== dhs-4 – DeHydrogenases, Short chain, Caenorhabditis elegans ==

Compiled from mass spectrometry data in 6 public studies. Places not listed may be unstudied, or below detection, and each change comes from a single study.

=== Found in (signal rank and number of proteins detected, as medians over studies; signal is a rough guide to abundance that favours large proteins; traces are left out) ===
dauer larva [#1200 of 3100 (1 study)]
whole organism [#2800 of 5300 (1 study)]

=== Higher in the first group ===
whole adult C. elegans worms | day 5 vs day 1 of adulthood, wild type | 1.9-fold (n=4)
whole adult C. elegans worms | daf-2(e1370) vs wild type, both at day 15 of adulthood | 3.6-fold (n=4)

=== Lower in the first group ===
whole L1 larvae of Caenorhabditis elegans (wild type N2) | UV-B (60 mJ/cm2, 6 h) vs mock treatment | 2.2-fold (n=5)
whole L1 larvae of Caenorhabditis elegans lin-52(n771) mutants | UV-B (60 mJ/cm2, 6 h) vs mock treatment | 2.2-fold (n=5)
soluble fraction of lysate from non-synchronized hsp-17 deletion Caenorhabditis elegans heated at 37 °C | added Sip1 vs no added chaperone | 1.8-fold (n=4)
whole adult Caenorhabditis elegans worms fed E. coli HT115 | ncl-1 RNAi vs control RNAi at adult day 6 | 1.6-fold (n=5)